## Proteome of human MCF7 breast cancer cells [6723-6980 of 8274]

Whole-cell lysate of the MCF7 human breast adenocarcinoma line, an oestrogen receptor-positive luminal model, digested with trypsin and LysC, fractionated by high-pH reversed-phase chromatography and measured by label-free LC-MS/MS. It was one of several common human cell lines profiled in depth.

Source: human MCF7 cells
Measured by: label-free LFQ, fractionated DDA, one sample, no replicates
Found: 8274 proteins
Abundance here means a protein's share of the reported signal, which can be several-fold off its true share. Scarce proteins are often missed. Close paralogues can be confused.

6723. EEF1AKMT2 EEF1A lysine methyltransferase 2: 2.6 ppm
6724. TAPT1 Transmembrane anterior posterior transformation protein 1 homolog: 2.6 ppm
6725. AGPAT1 1-acyl-sn-glycerol-3-phosphate acyltransferase alpha: 2.6 ppm
6726. TMEM186 Transmembrane protein 186: 2.6 ppm
6727. GTPBP8 GTP-binding protein 8: 2.6 ppm
6728. IRF5 Interferon regulatory factor 5: 2.6 ppm
6729. POGK Pogo transposable element with KRAB domain: 2.6 ppm
6730. RNF34 E3 ubiquitin-protein ligase RNF34: 2.6 ppm
6731. METAP1D Methionine aminopeptidase 1D, mitochondrial: 2.6 ppm
6732. ZNF770 Zinc finger protein 770: 2.6 ppm
6733. ASB9 Ankyrin repeat and SOCS box protein 9: 2.6 ppm
6734. B3KMG8 cDNA FLJ10953 fis, clone PLACE1000380, highly similar to Zinc finger CCCH domain-containing protein 13: 2.6 ppm
6735. CHST14 Carbohydrate sulfotransferase 14: 2.6 ppm
6736. PSD4 PH and SEC7 domain-containing protein 4: 2.6 ppm
6737. TMEM181 Transmembrane protein 181: 2.6 ppm
6738. ALKBH7 Alpha-ketoglutarate-dependent dioxygenase alkB homolog 7, mitochondrial: 2.6 ppm
6739. ATAD5 ATPase family AAA domain-containing protein 5: 2.6 ppm
6740. CC2D2A Coiled-coil and C2 domain-containing protein 2A: 2.6 ppm
6741. PCGF2 Polycomb group RING finger protein 2: 2.6 ppm
6742. WDR62 WD repeat-containing protein 62: 2.6 ppm
6743. DALRD3 DALR anticodon-binding domain-containing protein 3: 2.5 ppm
6744. PIGA Phosphatidylinositol N-acetylglucosaminyltransferase subunit A: 2.5 ppm
6745. IFT57 Intraflagellar transport protein 57 homolog: 2.5 ppm
6746. ZDHHC17 Palmitoyltransferase ZDHHC17: 2.5 ppm
6747. NR2C1 Nuclear receptor subfamily 2 group C member 1: 2.5 ppm
6748. MAP3K6 Mitogen-activated protein kinase kinase kinase 6: 2.5 ppm
6749. FAAH Fatty-acid amide hydrolase 1: 2.5 ppm
6750. TMEM59 Transmembrane protein 59: 2.5 ppm
6751. GNA12 Guanine nucleotide-binding protein subunit alpha-12: 2.5 ppm
6752. OGFRL1 Opioid growth factor receptor-like protein 1: 2.5 ppm
6753. PTCD2 Pentatricopeptide repeat-containing protein 2, mitochondrial: 2.5 ppm
6754. SNX16 Sorting nexin-16: 2.5 ppm
6755. TECPR2 Tectonin beta-propeller repeat-containing protein 2: 2.5 ppm
6756. FBXO9 F-box only protein 9: 2.5 ppm
6757. CCND1 G1/S-specific cyclin-D1: 2.5 ppm
6758. ALKBH3 Alpha-ketoglutarate-dependent dioxygenase alkB homolog 3: 2.5 ppm
6759. USP38 Ubiquitin carboxyl-terminal hydrolase 38: 2.5 ppm
6760. INPP5B Type II inositol 1,4,5-trisphosphate 5-phosphatase: 2.5 ppm
6761. PPP3CB Serine/threonine-protein phosphatase 2B catalytic subunit beta isoform: 2.5 ppm
6762. KIF18B Kinesin-like protein KIF18B: 2.5 ppm
6763. HPS5 BLOC-2 complex member HPS5: 2.5 ppm
6764. KIAA0930 Uncharacterized protein KIAA0930: 2.5 ppm
6765. TCEA2 Transcription elongation factor A protein 2: 2.5 ppm
6766. IDS Iduronate 2-sulfatase: 2.5 ppm
6767. HEXIM2 Protein HEXIM2: 2.5 ppm
6768. FBRS Probable fibrosin-1: 2.5 ppm
6769. MASTL Serine/threonine-protein kinase greatwall: 2.5 ppm
6770. HES1 Transcription factor HES-1: 2.5 ppm
6771. SERINC5 Serine incorporator 5: 2.5 ppm
6772. KANSL3 KAT8 regulatory NSL complex subunit 3: 2.5 ppm
6773. NUDT22 Uridine diphosphate glucose pyrophosphatase NUDT22: 2.5 ppm
6774. PCGF3 Polycomb group RING finger protein 3: 2.5 ppm
6775. OGDHL 2-oxoglutarate dehydrogenase-like, mitochondrial: 2.5 ppm
6776. ZNF146 Zinc finger protein OZF: 2.5 ppm
6777. FBXO28 F-box only protein 28: 2.5 ppm
6778. BRAF Serine/threonine-protein kinase B-raf: 2.5 ppm
6779. INO80C INO80 complex subunit C: 2.5 ppm
6780. JMJD1C Probable JmjC domain-containing histone demethylation protein 2C: 2.5 ppm
6781. RAB29 Ras-related protein Rab-7L1: 2.5 ppm
6782. ZNF467 Zinc finger protein 467: 2.5 ppm
6783. LYRM1 LYR motif-containing protein 1: 2.5 ppm
6784. BCOR BCL-6 corepressor: 2.5 ppm
6785. ZNF771 Zinc finger protein 771: 2.5 ppm
6786. SYNE4 Nesprin-4: 2.5 ppm
6787. CREG1 Protein CREG1: 2.5 ppm
6788. SSBP3 Single-stranded DNA-binding protein 3: 2.5 ppm
6789. ARHGEF28 Rho guanine nucleotide exchange factor 28: 2.5 ppm
6790. TRAF3IP1 TRAF3-interacting protein 1: 2.5 ppm
6791. UNC13B Protein unc-13 homolog B: 2.5 ppm
6792. TRIM59 Tripartite motif-containing protein 59: 2.5 ppm
6793. GPR108 Protein GPR108: 2.4 ppm
6794. GULP1 PTB domain-containing engulfment adapter protein 1: 2.4 ppm
6795. ING3 Inhibitor of growth protein 3: 2.4 ppm
6796. ESR1 Estrogen receptor: 2.4 ppm
6797. MKNK1 MAP kinase-interacting serine/threonine-protein kinase 1: 2.4 ppm
6798. SH3BGRL2 SH3 domain-binding glutamic acid-rich-like protein 2: 2.4 ppm
6799. RELL1 RELT-like protein 1: 2.4 ppm
6800. UBE2E3 Ubiquitin-conjugating enzyme E2 E3: 2.4 ppm
6801. DOT1L Histone-lysine N-methyltransferase, H3 lysine-79 specific: 2.4 ppm
6802. TDRD1 Tudor domain-containing protein 1: 2.4 ppm
6803. STRADA STE20-related kinase adapter protein alpha: 2.4 ppm
6804. CENPK Centromere protein K: 2.4 ppm
6805. SDR39U1 Epimerase family protein SDR39U1: 2.4 ppm
6806. MTERF1 Transcription termination factor 1, mitochondrial: 2.4 ppm
6807. ATRN Attractin: 2.4 ppm
6808. MTFMT Methionyl-tRNA formyltransferase, mitochondrial: 2.4 ppm
6809. FAM83G Protein FAM83G: 2.4 ppm
6810. IFT88 Intraflagellar transport protein 88 homolog: 2.4 ppm
6811. ARFRP1 ADP-ribosylation factor-related protein 1: 2.4 ppm
6812. PIP4K2A Phosphatidylinositol 5-phosphate 4-kinase type-2 alpha: 2.4 ppm
6813. ZNF444 Zinc finger protein 444: 2.4 ppm
6814. B4DRL6 cDNA FLJ61354, highly similar to Homo sapiens activating transcription factor 7 interacting protein (ATF7IP), mRNA: 2.4 ppm
6815. MAPKAP1 Target of rapamycin complex 2 subunit MAPKAP1: 2.4 ppm
6816. PGGHG Protein-glucosylgalactosylhydroxylysine glucosidase: 2.4 ppm
6817. CD55 Complement decay-accelerating factor: 2.4 ppm
6818. INO80E INO80 complex subunit E: 2.4 ppm
6819. ANKRD13A Ankyrin repeat domain-containing protein 13A: 2.4 ppm
6820. COQ4 Ubiquinone biosynthesis protein COQ4 homolog, mitochondrial: 2.4 ppm
6821. HAUS2 HAUS augmin-like complex subunit 2: 2.4 ppm
6822. SENP2 Sentrin-specific protease 2: 2.4 ppm
6823. VAV3 Guanine nucleotide exchange factor VAV3: 2.4 ppm
6824. ASAP3 Arf-GAP with SH3 domain, ANK repeat and PH domain-containing protein 3: 2.4 ppm
6825. NEIL2 Endonuclease 8-like 2: 2.4 ppm
6826. NFIB Nuclear factor 1 B-type: 2.4 ppm
6827. UBE3B Ubiquitin-protein ligase E3B: 2.4 ppm
6828. TRAF3IP2 E3 ubiquitin ligase TRAF3IP2: 2.4 ppm
6829. SLC39A3 Zinc transporter ZIP3: 2.4 ppm
6830. RNF220 E3 ubiquitin-protein ligase RNF220: 2.4 ppm
6831. TMEM51 Transmembrane protein 51: 2.3 ppm
6832. SCCPDH Saccharopine dehydrogenase-like oxidoreductase: 2.3 ppm
6833. CTNNAL1 Alpha-catulin: 2.3 ppm
6834. MRNIP MRN complex-interacting protein: 2.3 ppm
6835. RAVER2 Ribonucleoprotein PTB-binding 2: 2.3 ppm
6836. MMS22L Protein MMS22-like: 2.3 ppm
6837. FUCA1 Tissue alpha-L-fucosidase: 2.3 ppm
6838. H7C0C1 ATP synthase peripheral stalk subunit OSCP, mitochondrial: 2.3 ppm
6839. USP33 Ubiquitin carboxyl-terminal hydrolase 33: 2.3 ppm
6840. CSNK1G1 Casein kinase I isoform gamma-1: 2.3 ppm
6841. GGACT Gamma-glutamylaminecyclotransferase: 2.3 ppm
6842. NTHL1 Endonuclease III-like protein 1: 2.3 ppm
6843. ITGA1 Integrin alpha-1: 2.3 ppm
6844. SLC22A5 Organic cation/carnitine transporter 2: 2.3 ppm
6845. YAF2 YY1-associated factor 2: 2.3 ppm
6846. RASSF10 Ras association domain-containing protein 10: 2.3 ppm
6847. TTC9 Tetratricopeptide repeat protein 9A: 2.3 ppm
6848. Q53G79 Carnitine O-palmitoyltransferase 2, mitochondrial: 2.3 ppm
6849. TOMM40L Mitochondrial import receptor subunit TOM40B: 2.3 ppm
6850. NRM Nurim: 2.3 ppm
6851. CRYM Ketimine reductase mu-crystallin: 2.3 ppm
6852. DPH6 Diphthine--ammonia ligase: 2.3 ppm
6853. UST Uronyl 2-sulfotransferase: 2.3 ppm
6854. RAB6B Ras-related protein Rab-6B: 2.3 ppm
6855. IFT56 Intraflagellar transport protein 56: 2.3 ppm
6856. GDPD1 Lysophospholipase D GDPD1: 2.3 ppm
6857. RNF13 E3 ubiquitin-protein ligase RNF13: 2.3 ppm
6858. MTFR1L Mitochondrial fission regulator 1-like: 2.3 ppm
6859. AGAP1 Arf-GAP with GTPase, ANK repeat and PH domain-containing protein 1: 2.3 ppm
6860. NCK2 Cytoplasmic protein NCK2: 2.3 ppm
6861. HOXC13 Homeobox protein Hox-C13: 2.3 ppm
6862. CCDC88A Girdin: 2.3 ppm
6863. BPGM Bisphosphoglycerate mutase: 2.3 ppm
6864. ZNHIT1 Zinc finger HIT domain-containing protein 1: 2.3 ppm
6865. TAF12 Transcription initiation factor TFIID subunit 12: 2.3 ppm
6866. DHDDS Dehydrodolichyl diphosphate synthase complex subunit DHDDS: 2.3 ppm
6867. SLIT2 Slit homolog 2 protein: 2.3 ppm
6868. KCNAB2 Voltage-gated potassium channel subunit beta-2: 2.3 ppm
6869. CCDC127 Coiled-coil domain-containing protein 127: 2.3 ppm
6870. PDZK1/PDZK1P1 Na(+)/H(+) exchange regulatory cofactor NHE-RF3: 2.3 ppm
6871. SNRNP48 U11/U12 small nuclear ribonucleoprotein 48 kDa protein: 2.3 ppm
6872. SEPSECS O-phosphoseryl-tRNA(Sec) selenium transferase: 2.3 ppm
6873. TNFRSF10A Tumor necrosis factor receptor superfamily member 10A: 2.3 ppm
6874. NUDT6 Nucleoside diphosphate-linked moiety X motif 6: 2.3 ppm
6875. CLN3 Battenin: 2.3 ppm
6876. BLTP1 Bridge-like lipid transfer protein family member 1: 2.3 ppm
6877. BIN3 Bridging integrator 3: 2.3 ppm
6878. SMIM26 Small integral membrane protein 26: 2.2 ppm
6879. PIMREG Protein PIMREG: 2.2 ppm
6880. E4F1 Transcription factor E4F1: 2.2 ppm
6881. UGCG Ceramide glucosyltransferase: 2.2 ppm
6882. Q96GD7 CSDA protein: 2.2 ppm
6883. KCTD9 BTB/POZ domain-containing protein KCTD9: 2.2 ppm
6884. ENTR1 Endosome-associated-trafficking regulator 1: 2.2 ppm
6885. GGNBP2 Gametogenetin-binding protein 2: 2.2 ppm
6886. MARVELD1 MARVEL domain-containing protein 1: 2.2 ppm
6887. STK32C Serine/threonine-protein kinase 32C: 2.2 ppm
6888. MTARC1 Mitochondrial amidoxime-reducing component 1: 2.2 ppm
6889. CENPQ Centromere protein Q: 2.2 ppm
6890. PPP3CC Serine/threonine-protein phosphatase 2B catalytic subunit gamma isoform: 2.2 ppm
6891. CNKSR1 Connector enhancer of kinase suppressor of ras 1: 2.2 ppm
6892. GCHFR GTP cyclohydrolase 1 feedback regulatory protein: 2.2 ppm
6893. R3HCC1 R3H and coiled-coil domain-containing protein 1: 2.2 ppm
6894. B2R959 cDNA, FLJ94229, highly similar to Homo sapiens heterogeneous nuclear ribonucleoprotein L (HNRPL),mRNA: 2.2 ppm
6895. PCSK1N ProSAAS: 2.2 ppm
6896. TMEM9B Transmembrane protein 9B: 2.2 ppm
6897. TSC22D1 TSC22 domain family protein 1: 2.2 ppm
6898. STYX Serine/threonine/tyrosine-interacting protein: 2.2 ppm
6899. GALT Galactose-1-phosphate uridylyltransferase: 2.2 ppm
6900. RBFA Putative ribosome-binding factor A, mitochondrial: 2.2 ppm
6901. OSBP2 Oxysterol-binding protein 2: 2.2 ppm
6902. WDSUB1 WD repeat, SAM and U-box domain-containing protein 1: 2.2 ppm
6903. RNF170 E3 ubiquitin-protein ligase RNF170: 2.2 ppm
6904. RAB40C Ras-related protein Rab-40C: 2.2 ppm
6905. PDCD7 Programmed cell death protein 7: 2.2 ppm
6906. ETV3 ETS translocation variant 3: 2.2 ppm
6907. TNK2 Activated CDC42 kinase 1: 2.2 ppm
6908. TDRD3 Tudor domain-containing protein 3: 2.2 ppm
6909. MTRF1L Peptide chain release factor 1-like, mitochondrial: 2.2 ppm
6910. KCNK1 Potassium channel subfamily K member 1: 2.2 ppm
6911. BCDIN3D RNA 5'-monophosphate methyltransferase: 2.2 ppm
6912. POT1 Protection of telomeres protein 1: 2.2 ppm
6913. YAE1 Protein YAE1 homolog: 2.2 ppm
6914. NAT14 Probable N-acetyltransferase 14: 2.2 ppm
6915. TNS2 Tensin-2: 2.2 ppm
6916. NEK4 Serine/threonine-protein kinase Nek4: 2.2 ppm
6917. ANTKMT Adenine nucleotide translocase lysine N-methyltransferase: 2.2 ppm
6918. PTAR1 Protein prenyltransferase alpha subunit repeat-containing protein 1: 2.2 ppm
6919. TINF2 TERF1-interacting nuclear factor 2: 2.2 ppm
6920. SLC35A3/MFSD14A UDP-N-acetylglucosamine transporter: 2.2 ppm
6921. HGFAC Hepatocyte growth factor activator serine protease: 2.2 ppm
6922. ATF6 Cyclic AMP-dependent transcription factor ATF-6 alpha: 2.2 ppm
6923. KDELR3 ER lumen protein-retaining receptor 3: 2.2 ppm
6924. SBF2 Myotubularin-related protein 13: 2.2 ppm
6925. CMTM4 CKLF-like MARVEL transmembrane domain-containing protein 4: 2.1 ppm
6926. PIGM GPI alpha-1,4-mannosyltransferase I, catalytic subunit: 2.1 ppm
6927. MBP Myelin basic protein: 2.1 ppm
6928. CNNM2 Metal transporter CNNM2: 2.1 ppm
6929. CWC25 Pre-mRNA-splicing factor CWC25 homolog: 2.1 ppm
6930. COL18A1 Collagen alpha-1(XVIII) chain: 2.1 ppm
6931. FBXO5 F-box only protein 5: 2.1 ppm
6932. MSANTD2 Myb/SANT-like DNA-binding domain-containing protein 2: 2.1 ppm
6933. ZCCHC10 Zinc finger CCHC domain-containing protein 10: 2.1 ppm
6934. P3H4 Endoplasmic reticulum protein SC65: 2.1 ppm
6935. PYROXD2 Pyridine nucleotide-disulfide oxidoreductase domain-containing protein 2: 2.1 ppm
6936. GSKIP GSK3B-interacting protein: 2.1 ppm
6937. DRAM2 DNA damage-regulated autophagy modulator protein 2: 2.1 ppm
6938. ZNF3 Zinc finger protein 3: 2.1 ppm
6939. NGLY1 Peptide-N(4)-(N-acetyl-beta-glucosaminyl)asparagine amidase: 2.1 ppm
6940. CASTOR2 Cytosolic arginine sensor for mTORC1 subunit 2: 2.1 ppm
6941. B4E2V3 non-specific serine/threonine protein kinase: 2.1 ppm
6942. MFSD5 Molybdate-anion transporter: 2.1 ppm
6943. KBTBD2 Kelch repeat and BTB domain-containing protein 2: 2.1 ppm
6944. APOBEC3B DNA dC->dU-editing enzyme APOBEC-3B: 2.1 ppm
6945. PHLPP2 PH domain leucine-rich repeat-containing protein phosphatase 2: 2.1 ppm
6946. PSMC3IP Homologous-pairing protein 2 homolog: 2.1 ppm
6947. MED10 Mediator of RNA polymerase II transcription subunit 10: 2.1 ppm
6948. SUV39H2 Histone-lysine N-methyltransferase SUV39H2: 2.1 ppm
6949. ZNF250 Zinc finger protein 250: 2.1 ppm
6950. AGO3 Protein argonaute-3: 2.1 ppm
6951. SMIM1 Small integral membrane protein 1: 2.1 ppm
6952. RNF41 E3 ubiquitin-protein ligase NRDP1: 2.1 ppm
6953. COBL Protein cordon-bleu: 2.1 ppm
6954. CLCN3 H(+)/Cl(-) exchange transporter 3: 2.1 ppm
6955. PIGU GPI-anchor transamidase component PIGU: 2.1 ppm
6956. ZNF335 Zinc finger protein 335: 2.1 ppm
6957. DXO Decapping and exoribonuclease protein: 2.1 ppm
6958. PAFAH2 Platelet-activating factor acetylhydrolase 2, cytoplasmic: 2.1 ppm
6959. BTD Biotinidase: 2.1 ppm
6960. SAP30L Histone deacetylase complex subunit SAP30L: 2.1 ppm
6961. SERGEF Secretion-regulating guanine nucleotide exchange factor: 2.1 ppm
6962. WDR41 WD repeat domain 41: 2.1 ppm
6963. OGFOD3 2-oxoglutarate and iron-dependent oxygenase domain-containing protein 3: 2.1 ppm
6964. SLBP Histone RNA hairpin-binding protein: 2.1 ppm
6965. MND1 Meiotic nuclear division protein 1 homolog: 2.1 ppm
6966. ZFPM1 Zinc finger protein ZFPM1: 2.1 ppm
6967. TCF12 Transcription factor 12: 2.1 ppm
6968. HIGD2A HIG1 domain family member 2A, mitochondrial: 2.1 ppm
6969. PPTC7 Protein phosphatase PTC7 homolog: 2.1 ppm
6970. USP46 Ubiquitin carboxyl-terminal hydrolase 46: 2 ppm
6971. TUSC1 Tumor suppressor candidate gene 1 protein: 2 ppm
6972. WIPI1 WD repeat domain phosphoinositide-interacting protein 1: 2 ppm
6973. ZNF646 Zinc finger protein 646: 2 ppm
6974. GDPGP1 GDP-D-glucose phosphorylase 1: 2 ppm
6975. LPGAT1 Acyl-CoA:lysophosphatidylglycerol acyltransferase 1: 2 ppm
6976. GORAB RAB6-interacting golgin: 2 ppm
6977. ESPN Espin: 2 ppm
6978. FAM184B Protein FAM184B: 2 ppm
6979. ANAPC16 Anaphase-promoting complex subunit 16: 2 ppm
6980. MICU1 Calcium uptake protein 1, mitochondrial: 2 ppm